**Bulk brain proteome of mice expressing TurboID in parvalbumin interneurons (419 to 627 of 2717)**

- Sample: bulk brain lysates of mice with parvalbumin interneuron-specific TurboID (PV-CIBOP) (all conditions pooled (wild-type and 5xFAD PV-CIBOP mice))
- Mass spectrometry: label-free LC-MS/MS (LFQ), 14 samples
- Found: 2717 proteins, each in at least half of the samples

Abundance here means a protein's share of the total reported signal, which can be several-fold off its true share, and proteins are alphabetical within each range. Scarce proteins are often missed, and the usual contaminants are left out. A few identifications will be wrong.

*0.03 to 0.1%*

| Gene | Accession | Description |
| --- | --- | --- |
| Aars1 | Q8BGQ7 | Alanine--tRNA ligase, cytoplasmic |
| Acsl6 | Q91WC3 | Long-chain-fatty-acid--CoA ligase 6 |
| Actr1b | Q8R5C5 | Beta-centractin |
| Ap1b1 | Q8CC13 | AP complex subunit beta |
| Ap2s1 | P62743 | AP-2 complex subunit sigma |
| Ap3b2 | Q9JME5 | AP-3 complex subunit beta-2 |
| App | P12023 | Amyloid-beta precursor protein |
| Atp1b2 | P14231 | Sodium/potassium-transporting ATPase subunit beta-2 |
| Atp5mf | P56135 | ATP synthase F(0) complex subunit f, mitochondrial |
| Atp6v1f | Q9D1K2 | V-type proton ATPase subunit F |
| Atp6v1g2 | Q9WTT4 | V-type proton ATPase subunit G 2 |
| Cacna2d1 | O08532 | Voltage-dependent calcium channel subunit alpha-2/delta-1 |
| Ctnnb1 | Q02248 | Catenin beta-1 |
| Cyrib | Q921M7 | CYFIP-related Rac1 interactor B |
| Dclk1 | Q9JLM8 | Serine/threonine-protein kinase DCLK1 |
| Ddx5 | Q61656 | Probable ATP-dependent RNA helicase DDX5 |
| Dlst | Q9D2G2 | Dihydrolipoyllysine-residue succinyltransferase component of 2-oxoglutarate dehydrogenase complex, mitochondrial |
| Dmtn | Q9WV69 | Dematin |
| Dnm3 | Q8BZ98 | Dynamin-3 |
| Dstn | Q9R0P5 | Destrin |
| Epb41l2 | O70318 | Band 4.1-like protein 2 |
| Erc2 | Q6PH08 | ERC protein 2 |
| Flot1 | O08917 | Flotillin-1 |
| Gng2 | P63213 | Guanine nucleotide-binding protein G(I)/G(S)/G(O) subunit gamma-2 |
| Gprin1 | Q3UNH4 | G protein-regulated inducer of neurite outgrowth 1 |
| H3-3a/H3-5/H3c1 | P84244 | Histone H3.3 |
| Hmgb1 | P63158 | High mobility group protein B1 |
| Hnrnpa1 | P49312 | Heterogeneous nuclear ribonucleoprotein A1 |
| Hnrnpr | Q8VHM5 | Heterogeneous nuclear ribonucleoprotein Q |
| Hras | Q61411 | GTPase HRas |
| Icam5 | Q60625 | Intercellular adhesion molecule 5 |
| Lasp1 | Q61792 | LIM and SH3 domain protein 1 |
| Letm1 | Q9Z2I0 | Mitochondrial proton/calcium exchanger protein |
| Mog | Q61885 | Myelin-oligodendrocyte glycoprotein |
| Mtch2 | Q791V5 | Mitochondrial carrier homolog 2 |
| Mtpn | P62774 | Myotrophin |
| Myl6 | Q60605 | Myosin light polypeptide 6 |
| Naca | P70670 | Nascent polypeptide-associated complex subunit alpha, muscle-specific form |
| Napa | Q9DB05 | Alpha-soluble NSF attachment protein |
| Ndufa9 | Q9DC69 | NADH dehydrogenase [ubiquinone] 1 alpha subcomplex subunit 9, mitochondrial |
| Ndufb4 | Q9CQC7 | NADH dehydrogenase [ubiquinone] 1 beta subcomplex subunit 4 |
| Ndufs4 | Q9CXZ1 | NADH dehydrogenase [ubiquinone] iron-sulfur protein 4, mitochondrial |
| Ndufs6 | P52503 | NADH dehydrogenase [ubiquinone] iron-sulfur protein 6, mitochondrial |
| Pafah1b1 | P63005 | Platelet-activating factor acetylhydrolase IB subunit beta |
| Pcbp2 | Q61990 | Poly(rC)-binding protein 2 |
| Pfkl | P12382 | ATP-dependent 6-phosphofructokinase, liver type |
| Pfn1 | P62962 | Profilin-1 |
| Pfn2 | Q9JJV2 | Profilin-2 |
| Pgm2l1 | Q8CAA7 | Glucose 1,6-bisphosphate synthase |
| Ppa1 | Q9D819 | Inorganic pyrophosphatase |
| Ppp1r1b | Q60829 | Protein phosphatase 1 regulatory subunit 1B |
| Ppp2r2a | Q6P1F6 | Serine/threonine-protein phosphatase 2A 55 kDa regulatory subunit B alpha isoform |
| Prdx3 | P20108 | Thioredoxin-dependent peroxide reductase, mitochondrial |
| Pura | P42669 | Transcriptional activator protein Pur-alpha |
| Rab5c | P35278 | Ras-related protein Rab-5C |
| Rplp2 | P99027 | Large ribosomal subunit protein P2 |
| Rpsa | P14206 | Small ribosomal subunit protein uS2 |
| Sh3glb2 | Q8R3V5 | Endophilin-B2 |
| Sirt2 | Q8VDQ8 | NAD-dependent protein deacetylase sirtuin-2 |
| Skp1 | Q9WTX5 | S-phase kinase-associated protein 1 |
| Snd1 | Q78PY7 | Staphylococcal nuclease domain-containing protein 1 |
| Syngr3 | Q8R191 | Synaptogyrin-3 |
| Uqcr10 | Q8R1I1 | Cytochrome b-c1 complex subunit 9 |
| Uqcrb | Q9D855 | Cytochrome b-c1 complex subunit 7 |
| Vim | P20152 | Vimentin |

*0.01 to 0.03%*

| Gene | Protein id | Protein |
| --- | --- | --- |
| Adam22 | Q9R1V6 | Disintegrin and metalloproteinase domain-containing protein 22 |
| Akap5 | D3YVF0 | A-kinase anchor protein 5 |
| Akr1b1 | P45376 | Aldo-keto reductase family 1 member B1 |
| Alcam | Q61490 | CD166 antigen |
| Aldh6a1 | Q9EQ20 | Methylmalonate-semialdehyde/malonate-semialdehyde dehydrogenase [acylating], mitochondrial |
| Aldh7a1 | Q9DBF1 | Alpha-aminoadipic semialdehyde dehydrogenase |
| Ank3 | G5E8K5 | Ankyrin-3 |
| Anks1b | Q8BIZ1 | Ankyrin repeat and sterile alpha motif domain-containing protein 1B |
| Ap3d1 | O54774 | AP-3 complex subunit delta-1 |
| Apoe | P08226 | Apolipoprotein E |
| Arpc5l | Q9D898 | Actin-related protein 2/3 complex subunit 5-like protein |
| Asrgl1 | Q8C0M9 | Isoaspartyl peptidase/L-asparaginase |
| Atl1 | Q8BH66 | Atlastin-1 |
| Atp8a1 | P70704 | Phospholipid-transporting ATPase IA |
| Bdh1 | Q80XN0 | D-beta-hydroxybutyrate dehydrogenase, mitochondrial |
| Bpnt1 | Q9Z0S1 | 3'(2'),5'-bisphosphate nucleotidase 1 |
| Bsg | P18572 | Basigin |
| Camk2d | E9Q1T1 | calcium/calmodulin-dependent protein kinase |
| Camk2g | Q923T9 | Calcium/calmodulin-dependent protein kinase type II subunit gamma |
| Cct4 | P80315 | T-complex protein 1 subunit delta |
| Cct5 | P80316 | T-complex protein 1 subunit epsilon |
| Cct6a | P80317 | T-complex protein 1 subunit zeta |
| Cd47 | Q61735 | Leukocyte surface antigen CD47 |
| Cend1 | Q9JKC6 | Cell cycle exit and neuronal differentiation protein 1 |
| Cnrip1 | Q5M8N0 | CB1 cannabinoid receptor-interacting protein 1 |
| Cntnap1 | O54991 | Contactin-associated protein 1 |
| Cpne6 | Q9Z140 | Copine-6 |
| Csnk2a1 | Q60737 | Casein kinase II subunit alpha |
| Ctbp1 | O88712 | C-terminal-binding protein 1 |
| Ddb1 | Q3U1J4 | DNA damage-binding protein 1 |
| Ddt | O35215 | D-dopachrome decarboxylase |
| Dlg3 | P70175 | Disks large homolog 3 |
| Dpp10 | Q6NXK7 | Inactive dipeptidyl peptidase 10 |
| Dync1li1 | Q8R1Q8 | Cytoplasmic dynein 1 light intermediate chain 1 |
| Echs1 | Q8BH95 | Enoyl-CoA hydratase, mitochondrial |
| Ehd3 | Q9QXY6 | EH domain-containing protein 3 |
| Etfb | Q9DCW4 | Electron transfer flavoprotein subunit beta |
| Fabp3 | P11404 | Fatty acid-binding protein, heart |
| Flot2 | Q60634 | Flotillin-2 |
| Glod4 | Q9CPV4 | Glyoxalase domain-containing protein 4 |
| Gnaz | O70443 | Guanine nucleotide-binding protein G(z) subunit alpha |
| Gnb5 | P62881 | Guanine nucleotide-binding protein subunit beta-5 |
| Gpd1l | Q3ULJ0 | Glycerol-3-phosphate dehydrogenase 1-like protein |
| Gphn | Q8BUV3 | Gephyrin |
| Gpr158 | Q8C419 | Metabotropic glycine receptor |
| Grin1 | P35438 | Glutamate receptor ionotropic, NMDA 1 |
| Grm3 | Q9QYS2 | Metabotropic glutamate receptor 3 |
| Gstm5 | P48774 | Glutathione S-transferase Mu 5 |
| H1-4 | P43274 | Histone H1.4 |
| Hadha | Q8BMS1 | Trifunctional enzyme subunit alpha, mitochondrial |
| Hnrnpl | Q8R081 | Heterogeneous nuclear ribonucleoprotein L |
| Hpcal4 | Q8BGZ1 | Hippocalcin-like protein 4 |
| Idh2 | P54071 | Isocitrate dehydrogenase [NADP], mitochondrial |
| Impa1 | O55023 | Inositol monophosphatase 1 |
| Iqsec1 | Q8R0S2 | IQ motif and SEC7 domain-containing protein 1 |
| Itpr1 | P11881 | Inositol 1,4,5-trisphosphate-gated calcium channel ITPR1 |
| Kpnb1 | P70168 | Importin subunit beta-1 |
| L1cam | P11627 | Neural cell adhesion molecule L1 |
| Lancl2 | Q9JJK2 | LanC-like protein 2 |
| Lin7c | O88952 | Protein lin-7 homolog C |
| Lmna | P48678 | Prelamin-A/C |
| Lrp1 | Q91ZX7 | Prolow-density lipoprotein receptor-related protein 1 |
| Macf1 | Q9QXZ0 | Microtubule-actin cross-linking factor 1, isoforms 1/2/3/4 |
| Macroh2a1 | Q9QZQ8 | Core histone macro-H2A.1 |
| Mag | P20917 | Myelin-associated glycoprotein |
| Map1lc3a | Q91VR7 | Microtubule-associated protein 1 light chain 3 alpha |
| Mapre2 | Q8R001 | Microtubule-associated protein RP/EB family member 2 |
| Nap1l1 | P28656 | Nucleosome assembly protein 1-like 1 |
| Nbea | Q9EPN1 | Neurobeachin |
| Ncl | P09405 | Nucleolin |
| Ndufa5 | Q9CPP6 | NADH dehydrogenase [ubiquinone] 1 alpha subcomplex subunit 5 |
| Ndufa6 | Q9CQZ5 | NADH dehydrogenase [ubiquinone] 1 alpha subcomplex subunit 6 |
| Ndufb10 | Q9DCS9 | NADH dehydrogenase [ubiquinone] 1 beta subcomplex subunit 10 |
| Ndufb5 | Q9CQH3 | NADH dehydrogenase [ubiquinone] 1 beta subcomplex subunit 5, mitochondrial |
| Ndufc2 | Q9CQ54 | NADH dehydrogenase [ubiquinone] 1 subunit C2 |
| Necap1 | Q9CR95 | Adaptin ear-binding coat-associated protein 1 |
| Nipsnap1 | O55125 | Protein NipSnap homolog 1 |
| Nsfl1c | Q9CZ44 | NSFL1 cofactor p47 |
| Opcml | G5E8G3 | Opioid binding protein/cell adhesion molecule-like |
| P4hb | P09103 | Protein disulfide-isomerase |
| Pabpc1 | P29341 | Polyadenylate-binding protein 1 |
| Pacs1 | Q8K212 | Phosphofurin acidic cluster sorting protein 1 |
| Pcca | Q91ZA3 | Propionyl-CoA carboxylase alpha chain, mitochondrial |
| Pde1b | Q01065 | Dual specificity calcium/calmodulin-dependent 3',5'-cyclic nucleotide phosphodiesterase 1B |
| Pgm1 | Q9D0F9 | Phosphoglucomutase-1 |
| Pgrmc1 | O55022 | Membrane-associated progesterone receptor component 1 |
| Phgdh | Q61753 | D-3-phosphoglycerate dehydrogenase |
| Phyhipl | Q8BGT8 | Phytanoyl-CoA hydroxylase-interacting protein-like |
| Pi4ka | E9Q3L2 | Phosphatidylinositol 4-kinase alpha |
| Pip5k1c | O70161 | Phosphatidylinositol 4-phosphate 5-kinase type-1 gamma |
| Pitpna | P53810 | Phosphatidylinositol transfer protein alpha isoform |
| Ppfia3 | P60469 | Liprin-alpha-3 |
| Ppp1r7 | Q3UM45 | Protein phosphatase 1 regulatory subunit 7 |
| Ppp1r9b | Q6R891 | Neurabin-2 |
| Prkce | P16054 | Protein kinase C epsilon type |
| Psma5 | Q9Z2U1 | Proteasome subunit alpha type-5 |
| Psma7/Psma8 | Q9Z2U0 | Proteasome subunit alpha type-7 |
| Psmb5 | O55234 | Proteasome subunit beta type-5 |
| Psmd13 | Q9WVJ2 | 26S proteasome non-ATPase regulatory subunit 13 |
| Ptges3 | Q9R0Q7 | Prostaglandin E synthase 3 |
| Pygm | Q9WUB3 | Glycogen phosphorylase, muscle form |
| Rack1 | P68040 | Small ribosomal subunit protein RACK1 |
| Rap1a | P62835 | Ras-related protein Rap-1A |
| Rbmx | Q9WV02 | RNA-binding motif protein, X chromosome |
| Rgs7 | O54829 | Regulator of G-protein signaling 7 |
| Rhoa/Rhoc | Q9QUI0 | Transforming protein RhoA |
| Rock2 | P70336 | Rho-associated protein kinase 2 |
| Rpl10a | P53026 | Large ribosomal subunit protein uL1 |
| Rpl12 | P35979 | Large ribosomal subunit protein uL11 |
| Rpl4 | Q9D8E6 | Large ribosomal subunit protein uL4 |
| Rpl6 | P47911 | Large ribosomal subunit protein eL6 |
| Rpl7 | P14148 | Large ribosomal subunit protein uL30 |
| Rpl7a | P12970 | Large ribosomal subunit protein eL8 |
| Rplp0 | P14869 | Large ribosomal subunit protein uL10 |
| Rpn1 | Q91YQ5 | Dolichyl-diphosphooligosaccharide--protein glycosyltransferase subunit 1 |
| Rps11 | P62281 | Small ribosomal subunit protein uS17 |
| Rps2 | P25444 | Small ribosomal subunit protein uS5 |
| Rps8 | P62242 | Small ribosomal subunit protein eS8 |
| Rps9 | Q6ZWN5 | Small ribosomal subunit protein uS4 |
| Rufy3 | Q9D394 | Protein RUFY3 |
| Ryr2 | E9Q401 | Ryanodine receptor 2 |
| Sars1 | P26638 | Serine--tRNA ligase, cytoplasmic |
| Septin9 | Q80UG5 | Septin-9 |
| Sfpq | Q8VIJ6 | Splicing factor, proline- and glutamine-rich |
| Sfxn5 | Q925N0 | Sideroflexin-5 |
| Sgip1 | Q8VD37 | SH3-containing GRB2-like protein 3-interacting protein 1 |
| Slc2a3 | P32037 | Solute carrier family 2, facilitated glucose transporter member 3 |
| Slc4a10 | Q5DTL9 | Sodium-driven chloride bicarbonate exchanger |
| Slc4a4 | O88343 | Electrogenic sodium bicarbonate cotransporter 1 |
| Slc6a1 | P31648 | Sodium- and chloride-dependent GABA transporter 1 |
| Slc6a11 | P31650 | Sodium- and chloride-dependent GABA transporter 3 |
| Slc8a2 | Q8K596 | Sodium/calcium exchanger 2 |
| Srsf1 | Q6PDM2 | Serine/arginine-rich splicing factor 1 |
| St13 | Q99L47 | Hsc70-interacting protein |
| Tf | Q921I1 | Serotransferrin |
| Timm9 | Q9WV98 | Mitochondrial import inner membrane translocase subunit Tim9 |
| Tmod2 | Q9JKK7 | Tropomodulin-2 |
| Tpp2 | Q64514 | Tripeptidyl-peptidase 2 |
| Tpt1 | P63028 | Translationally-controlled tumor protein |
| Txn | P10639 | Thioredoxin |
| Ube2v1 | Q9CZY3 | Ubiquitin-conjugating enzyme E2 variant 1 |
| Uqcrq | Q9CQ69 | Cytochrome b-c1 complex subunit 8 |
| Usp9x | P70398 | Ubiquitin carboxyl-terminal hydrolase 9X |
| Wipf2 | Q6PEV3 | WAS/WASL-interacting protein family member 2 |